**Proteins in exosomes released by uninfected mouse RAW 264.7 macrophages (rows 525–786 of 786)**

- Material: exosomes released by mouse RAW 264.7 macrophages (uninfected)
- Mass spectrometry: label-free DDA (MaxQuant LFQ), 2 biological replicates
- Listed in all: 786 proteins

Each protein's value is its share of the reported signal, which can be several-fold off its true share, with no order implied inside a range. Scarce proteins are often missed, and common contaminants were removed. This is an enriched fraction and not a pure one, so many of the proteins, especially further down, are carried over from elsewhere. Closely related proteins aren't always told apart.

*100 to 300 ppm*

| gene name | protein |
| --- | --- |
| Lyar | Cell growth-regulating nucleolar protein |
| Rhof | Rho-related GTP-binding protein RhoF |

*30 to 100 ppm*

| gene | protein |
| --- | --- |
| Abcb1b/Abcb1a | ATP-dependent translocase ABCB1 |
| Abce1 | ATP-binding cassette sub-family E member 1 |
| Abi1 | Abl interactor 1 |
| Actn1 | Alpha-actinin-1 |
| Adam15 | Disintegrin and metalloproteinase domain-containing protein 15 |
| Adam17 | Disintegrin and metalloproteinase domain-containing protein 17 |
| Adk | Adenosine kinase |
| Aebp1/Cpxm2 | Adipocyte enhancer-binding protein 1 |
| Aimp2 | Aminoacyl tRNA synthase complex-interacting multifunctional protein 2 |
| Aldh9a1 | 4-trimethylaminobutyraldehyde dehydrogenase |
| Ano6 | Anoctamin-6 |
| Anxa3 | Annexin A3 |
| Ap2b1 | AP-2 complex subunit beta |
| Apobec3 | DNA dC->dU-editing enzyme APOBEC-3 |
| Arglu1 | Arginine and glutamate-rich protein 1 |
| Arpc4 | Actin-related protein 2/3 complex subunit 4 |
| Atic | Bifunctional purine biosynthesis protein ATIC |
| Atox1 | Copper transport protein ATOX1 |
| Atp6v0a1 | V-type proton ATPase 116 kDa subunit a 1 |
| Atp6v1a | V-type proton ATPase catalytic subunit A |
| Brk1 | Protein BRICK1 |
| Bst1 | ADP-ribosyl cyclase/cyclic ADP-ribose hydrolase 2 |
| Ca2 | Carbonic anhydrase 2 |
| Cadm1 | Cell adhesion molecule 1 |
| Cand1 | Cullin-associated NEDD8-dissociated protein 1 |
| Cc2d1a | Coiled-coil and C2 domain-containing protein 1A |
| Cd151 | CD151 antigen |
| Cd28 | T-cell-specific surface glycoprotein CD28 |
| Cd72 | B-cell differentiation antigen CD72 |
| Coro1c | Coronin-1C |
| Cpe | Carboxypeptidase E |
| Cr1l | Complement component receptor 1-like protein |
| Csk | Tyrosine-protein kinase CSK |
| Ddi2 | Protein DDI1 homolog 2 |
| Ddx21 | Nucleolar RNA helicase 2 |
| Ddx39a/Ddx39b | ATP-dependent RNA helicase DDX39A |
| Ddx46 | Probable ATP-dependent RNA helicase DDX46 |
| Ddx5 | Probable ATP-dependent RNA helicase DDX5 |
| Dip2b | Disco-interacting protein 2 homolog B |
| Dnajc7 | DnaJ homolog subfamily C member 7 |
| Dnm2 | Dynamin-2 |
| Dync1h1 | Cytoplasmic dynein 1 heavy chain 1 |
| Eif3b | Eukaryotic translation initiation factor 3 subunit B |
| Eif3c | Eukaryotic translation initiation factor 3 subunit C |
| Eif3d | Eukaryotic translation initiation factor 3 subunit D |
| Eif3e | Eukaryotic translation initiation factor 3 subunit E |
| Eif3h | Eukaryotic translation initiation factor 3 subunit H |
| Eif3i | Eukaryotic translation initiation factor 3 subunit I |
| Eif3m | Eukaryotic translation initiation factor 3 subunit M |
| Eif4g1 | Eukaryotic translation initiation factor 4 gamma 1 |
| Eml2 | Echinoderm microtubule-associated protein-like 2 |
| Erh | Enhancer of rudimentary homolog |
| Esd | S-formylglutathione hydrolase |
| Evi2b | Protein EVI2B |
| FAM120A | Constitutive coactivator of PPAR-gamma-like protein 1 |
| Fdps | Farnesyl pyrophosphate synthase |
| Fgr | Tyrosine-protein kinase Fgr |
| Fmod | Fibromodulin |
| Fus | RNA-binding protein FUS |
| G6pdx | Glucose-6-phosphate 1-dehydrogenase X |
| Gars1 | Glycine--tRNA ligase |
| Glg1 | Golgi apparatus protein 1 |
| Gna13 | Guanine nucleotide-binding protein subunit alpha-13 |
| Golga7 | Golgin subfamily A member 7 |
| Gpc1 | Glypican-1 |
| Gprasp1 | G-protein coupled receptor-associated sorting protein 1 |
| Gstp1/Gstp2 | Glutathione S-transferase P 1 |
| Hcls1 | Hematopoietic lineage cell-specific protein |
| Hgs | Hepatocyte growth factor-regulated tyrosine kinase substrate |
| Hnrnpa1 | Heterogeneous nuclear ribonucleoprotein A1 |
| Hnrnph1 | Heterogeneous nuclear ribonucleoprotein H |
| Hnrnpm | Heterogeneous nuclear ribonucleoprotein M |
| Hspa4 | Heat shock 70 kDa protein 4 |
| Hspd1 | 60 kDa heat shock protein, mitochondrial |
| Idh1 | Isocitrate dehydrogenase [NADP] cytoplasmic |
| Igf2r | Cation-independent mannose-6-phosphate receptor |
| Ilf3 | Interleukin enhancer-binding factor 3 |
| Ilk | Scaffold protein ILK |
| Itm2c | Integral membrane protein 2C |
| Keap1 | Kelch-like ECH-associated protein 1 |
| Kpnb1 | Importin subunit beta-1 |
| Lars1 | Leucine--tRNA ligase, cytoplasmic |
| Lasp1 | LIM and SH3 domain protein 1 |
| Ldhb | L-lactate dehydrogenase B chain |
| Lhfpl2 | LHFPL tetraspan subfamily member 2 protein |
| Lman2 | Vesicular integral-membrane protein VIP36 |
| Lmna | Prelamin-A/C |
| Lnpep | Leucyl-cystinyl aminopeptidase |
| Lpxn | Leupaxin |
| Luc7l2 | Putative RNA-binding protein Luc7-like 2 |
| Ly9 | T-lymphocyte surface antigen Ly-9 |
| Map4k4 | Mitogen-activated protein kinase kinase kinase kinase 4 |
| Mars1 | Methionine--tRNA ligase, cytoplasmic |
| Mpp1 | 55 kDa erythrocyte membrane protein |
| Mta2 | Metastasis-associated protein MTA2 |
| Mthfd1 | C-1-tetrahydrofolate synthase, cytoplasmic |
| Myh9 | Myosin-9 |
| Myo1e | Unconventional myosin-Ie |
| Myo1g | Unconventional myosin-Ig |
| Myof | Myoferlin |
| Napa | Alpha-soluble NSF attachment protein |
| Nars1 | Asparagine--tRNA ligase, cytoplasmic |
| Ncf1 | Neutrophil cytosol factor 1 |
| Nop16 | Nucleolar protein 16 |
| Nop56 | Nucleolar protein 56 |
| Nop58 | Nucleolar protein 58 |
| Notch2 | Neurogenic locus notch homolog protein 2 |
| Npc1 | NPC intracellular cholesterol transporter 1 |
| Oas1a | 2'-5'-oligoadenylate synthase 1A |
| Ogn | Mimecan |
| Ola1 | Obg-like ATPase 1 |
| Ostf1 | Osteoclast-stimulating factor 1 |
| P4hb | Protein disulfide-isomerase |
| Pa2g4 | Proliferation-associated protein 2G4 |
| Park7 | Parkinson disease protein 7 homolog |
| Parp1 | Poly [ADP-ribose] polymerase 1 |
| Pcna | Proliferating cell nuclear antigen |
| Pdia3 | Protein disulfide-isomerase A3 |
| Plaur | Urokinase plasminogen activator surface receptor |
| Plekho2 | Pleckstrin homology domain-containing family O member 2 |
| Pls3 | Plastin-3 |
| Ppp1ca | Serine/threonine-protein phosphatase PP1-alpha catalytic subunit |
| Ppp2r1a | Serine/threonine-protein phosphatase 2A 65 kDa regulatory subunit A alpha isoform |
| Prmt1/Prmt8 | Protein arginine N-methyltransferase 1 |
| Prpf40a | Pre-mRNA-processing factor 40 homolog A |
| Psma3 | Proteasome subunit alpha type-3 |
| Psma4 | Proteasome subunit alpha type-4 |
| Psma6 | Proteasome subunit alpha type-6 |
| Psmb6 | Proteasome subunit beta type-6 |
| Psmc4 | 26S proteasome regulatory subunit 6B |
| Psmd1 | 26S proteasome non-ATPase regulatory subunit 1 |
| Psmd11 | 26S proteasome non-ATPase regulatory subunit 11 |
| Psmd12 | 26S proteasome non-ATPase regulatory subunit 12 |
| Psmd13 | 26S proteasome non-ATPase regulatory subunit 13 |
| Psmd14 | 26S proteasome non-ATPase regulatory subunit 14 |
| Psmd2 | 26S proteasome non-ATPase regulatory subunit 2 |
| Psmd3 | 26S proteasome non-ATPase regulatory subunit 3 |
| Psmd7 | 26S proteasome non-ATPase regulatory subunit 7 |
| Ptbp1 | Polypyrimidine tract-binding protein 1 |
| Ptpn23 | Tyrosine-protein phosphatase non-receptor type 23 |
| Pum3 | Pumilio homolog 3 |
| Rab21 | Ras-related protein Rab-21 |
| Rab5b | Ras-related protein Rab-5B |
| Rala | Ras-related protein Ral-A |
| Ranbp1 | Ran-specific GTPase-activating protein |
| Rcc2 | Protein RCC2 |
| Rgn | Regucalcin |
| Rnf114 | E3 ubiquitin-protein ligase RNF114 |
| Rpf2 | Ribosome production factor 2 homolog |
| Rpl22l1 | Ribosomal protein eL22-like 1 |
| Rpn1 | Dolichyl-diphosphooligosaccharide--protein glycosyltransferase subunit 1 |
| Rps19 | Small ribosomal subunit protein eS19 |
| Rsu1 | Ras suppressor protein 1 |
| Rtcb | RNA-splicing ligase RtcB homolog |
| Ruvbl1 | RuvB-like 1 |
| Sars1 | Serine--tRNA ligase, cytoplasmic |
| Sdf4 | 45 kDa calcium-binding protein |
| Sec13 | Protein SEC13 homolog |
| Sec22b | Vesicle-trafficking protein SEC22b |
| Sec24c | SEC24 homolog C, COPII coat complex component |
| Sec31a | Protein transport protein Sec31A |
| Serbp1 | SERPINE1 mRNA-binding protein 1 |
| Sf3b1 | Splicing factor 3B subunit 1 |
| Shfl | Shiftless antiviral inhibitor of ribosomal frameshifting protein homolog |
| Slc2a6 | Solute carrier family 2, facilitated glucose transporter member 6 |
| Slc38a1 | Sodium-coupled neutral amino acid symporter 1 |
| Snap23 | Synaptosomal-associated protein 23 |
| Snf8 | Vacuolar-sorting protein SNF8 |
| Snrpd3 | Small nuclear ribonucleoprotein Sm D3 |
| Snrpf | Small nuclear ribonucleoprotein F |
| Snx33 | Sorting nexin-33 |
| Spn | Leukosialin |
| Srgap2 | SLIT-ROBO Rho GTPase-activating protein 2 |
| Srgn | Serglycin |
| Srsf5 | Serine/arginine-rich splicing factor 5 |
| Ssb | Lupus La protein homolog |
| Stam2 | Signal transducing adapter molecule 2 |
| Stambp | STAM-binding protein |
| Stip1 | Stress-induced-phosphoprotein 1 |
| Stk10 | Serine/threonine-protein kinase 10 |
| Strap | Serine-threonine kinase receptor-associated protein |
| Stx12 | Syntaxin-12 |
| Stx7 | Syntaxin-7 |
| Stxbp2 | Syntaxin-binding protein 2 |
| Stxbp3 | Syntaxin-binding protein 3 |
| Supt16h | FACT complex subunit SPT16 |
| Surf6 | Surfeit locus protein 6 |
| Tardbp | TAR DNA-binding protein 43 |
| Tgfbr2 | TGF-beta receptor type-2 |
| Thbs4 | Thrombospondin-4 |
| Thrap3 | Thyroid hormone receptor-associated protein 3 |
| Tm9sf4 | Transmembrane 9 superfamily member 4 |
| Tmed2 | Transmembrane emp24 domain-containing protein 2 |
| Tmed9 | Transmembrane emp24 domain-containing protein 9 |
| Tmem106a | Transmembrane protein 106A |
| Tmem176a | Transmembrane protein 176A |
| Tnfrsf26 | Tumor necrosis factor receptor superfamily member 26 |
| Tom1 | Target of Myb1 membrane trafficking protein |
| Tpp2 | Tripeptidyl-peptidase 2 |
| Trem2 | Triggering receptor expressed on myeloid cells 2 |
| Trpv2 | Transient receptor potential cation channel subfamily V member 2 |
| Tuba4a | Tubulin alpha-4A chain |
| Tubb6 | Tubulin beta-6 chain |
| U2af2 | Splicing factor U2AF 65 kDa subunit |
| U2surp | U2 snRNP-associated SURP motif-containing protein |
| Uap1l1 | UDP-N-acetylhexosamine pyrophosphorylase-like protein 1 |
| Ubash3b | Ubiquitin-associated and SH3 domain-containing protein B |
| Ubtf | Nucleolar transcription factor 1 |
| Usp14 | Ubiquitin carboxyl-terminal hydrolase 14 |
| Usp5 | Ubiquitin carboxyl-terminal hydrolase 5 |
| Vamp3/Vamp2 | Vesicle-associated membrane protein 3 |
| Vars1 | Valine--tRNA ligase |
| Vat1 | Synaptic vesicle membrane protein VAT-1 homolog |
| Vcl | Vinculin |
| Vps35 | Vacuolar protein sorting-associated protein 35 |
| Vti1b | Vesicle transport through interaction with t-SNAREs homolog 1B |
| Wwp2 | NEDD4-like E3 ubiquitin-protein ligase WWP2 |
| Ybx3 | Y-box-binding protein 3 |
| Ykt6 | Synaptobrevin homolog YKT6 |
| Ythdf2 | YTH domain-containing family protein 2 |
| Zc3hav1 | Zinc finger CCCH-type antiviral protein 1 |

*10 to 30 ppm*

| gene name | protein name |
| --- | --- |
| Ap2a1/Ap2a2 | AP-2 complex subunit alpha-1 |
| Apobec1 | C->U-editing enzyme APOBEC-1 |
| Asns | Asparagine synthetase [glutamine-hydrolyzing] |
| Atp6v1b2 | V-type proton ATPase subunit B, brain isoform |
| Ccl9 | C-C motif chemokine 9 |
| Cd74 | H-2 class II histocompatibility antigen gamma chain |
| Colec12 | Collectin-12 |
| Ddx3y | ATP-dependent RNA helicase DDX3Y |
| Dok3 | Docking protein 3 |
| Ebna1bp2 | Probable rRNA-processing protein EBP2 |
| Eef1b | Elongation factor 1-beta |
| Eif5b | Eukaryotic translation initiation factor 5B |
| Fmnl1 | Formin-like protein 1 |
| Hsph1 | Heat shock protein 105 kDa |
| Itga5 | Integrin alpha-5 |
| Jak1 | Tyrosine-protein kinase JAK1 |
| Mdh2 | Malate dehydrogenase, mitochondrial |
| Mlf2 | Myeloid leukemia factor 2 |
| Ncstn | Nicastrin |
| Nsf | Vesicle-fusing ATPase |
| Pkp1 | Plakophilin-1 |
| Psma7/Psma8 | Proteasome subunit alpha type-7 |
| Psmb4 | Proteasome subunit beta type-4 |
| Psmd6 | 26S proteasome non-ATPase regulatory subunit 6 |
| Pvr | Poliovirus receptor |
| Pygm/Pygl | Glycogen phosphorylase, muscle form |
| Rdx | Radixin |
| Rhbdf2 | Inactive rhomboid protein 2 |
| Sfn | 14-3-3 protein sigma |
| Sfpq | Splicing factor, proline- and glutamine-rich |
| Srek1 | Splicing regulatory glutamine/lysine-rich protein 1 |
| Srm | Spermidine synthase |
| Syncrip | Heterogeneous nuclear ribonucleoprotein Q |
| Tpm4 | Tropomyosin alpha-4 chain |
| Trem3 | Triggering receptor expressed on myeloid cells 3 |

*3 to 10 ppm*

| gene | protein |
| --- | --- |
| Kidins220 | Kinase D-interacting substrate of 220 kDa |
| Ppan | Suppressor of SWI4 1 homolog |
| Slc4a7 | Anion exchange protein |
| Srp68 | Signal recognition particle subunit SRP68 |